## ZEAMMB73_Zm00001d049830 (Nascent polypeptide-associated complex subunit alpha-like protein 3), Zea mays

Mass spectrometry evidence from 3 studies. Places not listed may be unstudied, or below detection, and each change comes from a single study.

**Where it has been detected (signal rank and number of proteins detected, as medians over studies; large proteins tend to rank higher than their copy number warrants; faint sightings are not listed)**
- root (Zea mays with Herbaspirillum seropedicae): #250 of 1000 (1 study)
- leaf (Zea mays with Bipolaris maydis): #360 of 680 (1 study)
- leaf: #680 of 1700 (1 study)